== Mus musculus Mcm6 – DNA replication licensing factor MCM6 (entries 1 to 209 of 418) ==

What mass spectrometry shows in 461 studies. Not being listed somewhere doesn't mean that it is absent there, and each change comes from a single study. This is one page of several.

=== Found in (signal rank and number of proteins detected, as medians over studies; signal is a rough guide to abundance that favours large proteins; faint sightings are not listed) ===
N9 microglia [rank 39 of 6300 (1 study)]
activated CD4+ T cells [rank 74 of 4600 (2 studies, 52 to 97)]
Hoxb8-FL cells [rank 57 of 2600 (1 study)]
bone marrow inflammatory monocytes [rank 92 of 6700 (1 study)]
NSC-34 cells [rank 92 of 6300 (1 study)]
bone marrow pro/pre-B cells [rank 80 of 4200 (1 study)]
MH22a cells [rank 110 of 6300 (1 study)]
Th2 cells [rank 120 of 7200 (2 studies)]
blood progenitor cells [rank 140 of 8300 (1 study)]
spermatocytes [rank 130 of 7000 (1 study)]
activated splenocytes [rank 120 of 5000 (1 study)]
retinal progenitor cells [rank 120 of 4700 (1 study)]
B16-F10 cells [rank 140 of 7400 (1 study)]
spermatogonia [rank 130 of 5900 (2 studies)]
T-cell blasts [rank 120 of 4100 (1 study)]
posterior presomitic mesoderm [rank 190 of 7400 (1 study)]
preMegE bone marrow progenitors [rank 140 of 4200 (1 study)]
somites [rank 190 of 7500 (1 study)]
head [rank 170 of 5800 (1 study)]
anterior presomitic mesoderm [rank 200 of 7500 (1 study)]
lymph node T cells [rank 200 of 7000 (1 study)]
ML-1 cells [rank 200 of 7000 (1 study)]
gastruloids [rank 170 of 5000 (1 study)]
muscle satellite cells [rank 130 of 2700 (1 study)]
embryo head [rank 220 of 7400 (1 study)]
preCFU-E bone marrow progenitors [rank 170 of 4400 (1 study)]
MutuDC cells [rank 210 of 6400 (1 study)]
cytotoxic T cells [rank 220 of 6600 (5 studies, 200 to 260)]
Ba/F3 cells [rank 200 of 4900 (3 studies, 190 to 250)]
AML cells [rank 210 of 5600 (1 study)]
mIMCD-3 cells [rank 220 of 5100 (2 studies, 170 to 280)]
neocortex [rank 230 of 5100 (1 study)]
naive CD4+ T cells [rank 210 of 3800 (3 studies, 130 to 740)]
kidney medullary cells [rank 230 of 4200 (1 study)]
pluripotent stem cells [rank 320 of 7000 (1 study)]
LSK hematopoietic stem and progenitor cells [rank 150 of 1500 (1 study)]
tail tendon [rank 180 of 2300 (1 study)]
induced regulatory T cells [rank 240 of 3800 (1 study)]
pre-B cells [rank 220 of 3000 (2 studies, 150 to 280)]
fibroblasts [rank 310 of 6400 (2 studies, 190 to 440)]
T cells [rank 280 of 5100 (4 studies, 140 to 530)]
hematopoietic stem cells [rank 160 of 1500 (3 studies, 130 to 590)]
B16 cells [rank 300 of 5600 (1 study)]
spinal cord neural stem cells [rank 300 of 5400 (1 study)]
Th17 cells [rank 280 of 4600 (2 studies, 140 to 430)]
LLC cells [rank 320 of 5500 (1 study)]
CD8+ T cells [rank 360 of 6500 (15 studies, middle half 210 to 500)]
embryonic stem cells [rank 320 of 4900 (26 studies, middle half 160 to 410)]
fetal liver HSPCs [rank 280 of 3800 (1 study)]
thymus [rank 420 of 7800 (3 studies, 74 to 650)]
MIN6 cells [rank 360 of 5600 (2 studies, 130 to 590)]
lineage-negative bone marrow cells [rank 300 of 4000 (1 study)]
CD4+ T cells [rank 390 of 6100 (9 studies, middle half 350 to 800)]
CLU177 cells [rank 320 of 4100 (1 study)]
neural progenitor cells [rank 250 of 2400 (3 studies, 41 to 320)]
NIH-3T3 cells [rank 360 of 4600 (8 studies, middle half 310 to 500)]
hematopoietic progenitor cells [rank 430 of 6600 (1 study)]
GT1-7 cells [rank 330 of 3700 (1 study)]
J774A.1 cells [rank 410 of 5900 (1 study)]
KPK cells [rank 330 of 3700 (1 study)]
leukemia stem cells [rank 430 of 6100 (2 studies, 350 to 520)]
lung tumor [rank 400 of 5000 (2 studies, 66 to 730)]
NCU10K cells [rank 340 of 3600 (1 study)]
MPC3 cells [rank 300 of 2500 (1 study)]
iKras PDAC cells [rank 430 of 5100 (1 study)]
neural stem cells [rank 370 of 3600 (4 studies, 190 to 890)]
pancreatic epithelial cells [rank 450 of 5400 (1 study)]
E0771 cells [rank 480 of 6000 (1 study)]
muscle stem cells [rank 520 of 6900 (1 study)]
bone marrow neutrophils [rank 380 of 3700 (4 studies, 270 to 1400)]
bone marrow monocytes [rank 410 of 4100 (1 study)]
MEF cells [rank 460 of 5100 (1 study)]
spleen T cells [rank 370 of 3300 (1 study)]
Pfa1 cells [rank 410 of 4100 (1 study)]
LM3 cells [rank 490 of 5800 (1 study)]
lung adenocarcinoma cells [rank 490 of 5500 (1 study)]
neuroblastoma tumor [rank 620 of 8200 (2 studies, 510 to 720)]
CT26 cells [rank 320 of 2100 (1 study)]
cortical astrocytes [rank 560 of 6500 (1 study)]
Hoxb8 progenitor cells [rank 480 of 4800 (1 study)]
CGR8 cells [rank 540 of 6000 (1 study)]
blastocyst [rank 470 of 4200 (5 studies, 350 to 730)]
KP-1 cells [rank 440 of 3600 (1 study)]
BMA3.1A7 cells [rank 550 of 5500 (1 study)]
AML12 cells [rank 480 of 4100 (3 studies, 270 to 780)]
γδT17 cells [rank 590 of 6100 (1 study)]
activated B cells [rank 690 of 7800 (2 studies, 410 to 970)]
small cell lung cancer cells [rank 610 of 5700 (1 study)]
cardiac outflow tract [rank 650 of 6200 (1 study)]
hepatocellular carcinoma tumor [rank 270 of 1100 (1 study)]
embryonic fibroblasts [rank 600 of 5300 (24 studies, middle half 400 to 1100)]
mammary tumor cells [rank 450 of 2700 (1 study)]
forearm bone [rank 690 of 6400 (1 study)]
bone marrow [rank 440 of 2600 (5 studies, 220 to 590)]
femur [rank 690 of 6200 (1 study)]
spleen B cells [rank 680 of 5900 (2 studies, 600 to 770)]
naive CD8+ T cells [rank 610 of 4700 (2 studies, 580 to 640)]
natural killer cells [rank 600 of 4600 (2 studies, 580 to 630)]
primary myoblasts [rank 640 of 5000 (2 studies, 600 to 670)]
blood basophils [rank 550 of 3700 (1 study)]
immortalized macrophages [rank 530 of 3400 (2 studies, 250 to 820)]
lung tumor-derived cells [rank 390 of 1800 (1 study)]
hepatoma cells [rank 860 of 8600 (1 study)]
activated T cells [rank 450 of 2300 (1 study)]
calvaria [rank 650 of 4600 (1 study)]
pelvis [rank 750 of 6100 (1 study)]
bone marrow stromal cells [rank 270 of 800 (1 study)]
intestinal organoids [rank 660 of 4600 (3 studies, 390 to 720)]
C2C12 cells [rank 780 of 6100 (2 studies, 690 to 880)]
cortical thymic epithelial cells [rank 550 of 2900 (1 study)]
embryonic cerebral cortex [rank 820 of 6200 (2 studies, 780 to 870)]
cancer-associated fibroblasts [rank 780 of 5500 (1 study)]
MII oocytes [rank 770 of 5200 (3 studies, 700 to 2500)]
ovary [rank 880 of 6900 (2 studies, 760 to 1000)]
pancreatic cancer organoids [rank 760 of 5100 (1 study)]
embryo [rank 810 of 5400 (2 studies, 200 to 1400)]
Y1 cells [rank 650 of 3400 (1 study)]
RAW264.7 cells [rank 790 of 5100 (4 studies, 360 to 820)]
spleen [rank 890 of 6300 (12 studies, middle half 470 to 1500)]
Neuro-2a cells [rank 810 of 5200 (4 studies, 340 to 940)]
back skin [rank 680 of 3600 (1 study)]
TtT/GF cells [rank 530 of 2000 (1 study)]
dendritic cells [rank 280 of 560 (1 study)]
skin fibroblasts [rank 880 of 5400 (1 study)]
preosteoclasts [rank 910 of 5600 (1 study)]
splenic CD4+ T cells [rank 500 of 1700 (1 study)]
tenocytes [rank 980 of 6200 (1 study)]
colon (Mus musculus with Citrobacter rodentium) [rank 870 of 4700 (1 study)]
spinal cord macrophages [rank 1200 of 8400 (1 study)]
IMG microglial cells [rank 1200 of 7700 (2 studies, 900 to 1400)]
ileum [rank 1000 of 6100 (1 study)]
colon crypt stem cells [rank 540 of 1600 (1 study)]
mini-oocytes [rank 1100 of 6000 (1 study)]
Pfa1 embryonic fibroblasts [rank 610 of 1900 (1 study)]
colon epithelial cells [rank 1100 of 5800 (4 studies, 470 to 2100)]
round spermatids [rank 1100 of 6100 (2 studies, 1000 to 1200)]
Hoxb8-derived neutrophils [rank 910 of 3900 (1 study)]
BV-2 cells [rank 1100 of 6000 (5 studies, 290 to 1200)]
RAW264.7 cells (Mus musculus with Streptococcus suis) [rank 780 of 2800 (1 study)]
forepaw [rank 870 of 3500 (1 study)]
cortical neurons (Mus musculus with West Nile virus) [rank 1000 of 4800 (1 study)]
oocytes [rank 660 of 2000 (7 studies, 150 to 1500)]
inhibitory forebrain neurons [rank 930 of 3800 (1 study)]
bEnd.3 cells [rank 1100 of 5300 (2 studies, 700 to 1500)]
morula [rank 750 of 2400 (4 studies, 600 to 940)]
pancreatic cancer cells [rank 1300 of 7100 (1 study)]
testis [rank 1200 of 5900 (7 studies, 580 to 2500)]
spinal cord stem cell cultures [rank 1100 of 4900 (1 study)]
distal colon [rank 1200 of 6000 (1 study)]
lung neutrophils [rank 1000 of 4000 (2 studies, 790 to 1200)]
C2C12 myoblasts [rank 660 of 1700 (1 study)]
cortical neurons [rank 1200 of 5500 (5 studies, 950 to 4000)]
RIL-175 cells [rank 700 of 1900 (1 study)]
bone marrow-derived macrophages [rank 1100 of 5100 (11 studies, middle half 680 to 1700)]
immortalized bone marrow-derived macrophages [rank 1100 of 4400 (5 studies, 400 to 1400)]
4-cell embryo [rank 740 of 2000 (3 studies, 640 to 870)]
proximal colon [rank 1300 of 5900 (1 study)]
cortical cultures (Mus musculus with Human alphaherpesvirus 1) [rank 1100 of 4100 (1 study)]
full-grown oocytes [rank 1100 of 3800 (2 studies, 990 to 1100)]
macrophages [rank 1300 of 5500 (2 studies, 870 to 1700)]
Hoxb8-derived macrophages [rank 1300 of 5100 (2 studies, 1200 to 1400)]
8-cell embryo [rank 790 of 1900 (4 studies, 620 to 960)]
jejunum [rank 1300 of 5400 (3 studies, 1200 to 1500)]
2-cell embryo [rank 870 of 2200 (1 study)]
cortical projection neurons [rank 700 of 1400 (1 study)]
large intestine [rank 1600 of 7300 (1 study)]
cortical cultures [rank 1200 of 4200 (1 study)]
B cells [rank 1500 of 6000 (3 studies, 160 to 1500)]
granulosa cells [rank 1100 of 3200 (1 study)]
colon absorptive progenitor cells [rank 780 of 1600 (1 study)]
Hepa 1-6 cells [rank 1500 of 6100 (2 studies, 860 to 2200)]
1-cell embryo [rank 880 of 2000 (2 studies, 840 to 930)]
lens [rank 1100 of 3100 (2 studies, 980 to 1200)]
late 2-cell embryo [rank 1500 of 5200 (2 studies, 750 to 2300)]
pericytes [rank 1500 of 5000 (1 study)]
late 1-cell embryo [rank 1600 of 5200 (2 studies, 730 to 2500)]
colon epithelium (Mus musculus with Citrobacter rodentium) [rank 1800 of 6300 (1 study)]
C2C12 myotubes [rank 1700 of 5400 (2 studies, 1100 to 2200)]
alveolar macrophages [rank 1400 of 4000 (1 study)]
osteoclasts [rank 1300 of 3400 (1 study)]
cardiac endothelial cells [rank 1100 of 2100 (1 study)]
bone marrow-derived dendritic cells [rank 1300 of 3200 (1 study)]
small intestine epithelium [rank 1600 of 4200 (2 studies, 1300 to 1900)]
gastric epithelial cells [rank 1600 of 4400 (1 study)]
lymph node fibroblastic reticular cells [rank 1300 of 2800 (1 study)]
colon enterocytes [rank 960 of 1500 (1 study)]
dorsal root ganglion macrophages [rank 1100 of 1900 (1 study)]
liver endothelial cells [rank 1600 of 4100 (1 study)]
oocytes and preimplantation embryos [rank 1300 of 2600 (1 study)]
synovial fluid cells [rank 1500 of 3100 (1 study)]
peritoneal mast cells [rank 1800 of 4700 (1 study)]
marginal zone B cells [rank 1800 of 4900 (1 study)]
splenic marginal zone B cells [rank 1900 of 4900 (1 study)]
abscess interface (Mus musculus with Staphylococcus aureus) [rank 1300 of 2200 (1 study)]
3T3-L1 adipocytes [rank 1500 of 3000 (1 study)]
diaphragm [rank 2200 of 6100 (1 study)]
small intestine [rank 2100 of 6000 (2 studies, 1200 to 3100)]
kidney [rank 2100 of 5900 (7 studies, 1000 to 6100)]
intestinal crypts [rank 1700 of 3800 (2 studies, 1300 to 2100)]
colon [rank 1700 of 3700 (10 studies, middle half 1300 to 1900)]
intestine [rank 2400 of 7600 (3 studies, 1600 to 2800)]
metaphase II oocytes [rank 1100 of 1600 (1 study)]
paw skin [rank 2400 of 6900 (2 studies, 2200 to 2600)]
liver sinusoidal endothelial cells [rank 2300 of 6500 (1 study)]
cortical GFP-negative cells [rank 1800 of 3900 (2 studies, 1400 to 2300)]
Paneth cells [rank 2000 of 4600 (1 study)]
monocytic MDSCs [rank 1300 of 1900 (1 study)]
intestinal epithelial cells [rank 2500 of 7300 (1 study)]
glomerulus [rank 2100 of 5100 (2 studies, 1900 to 2400)]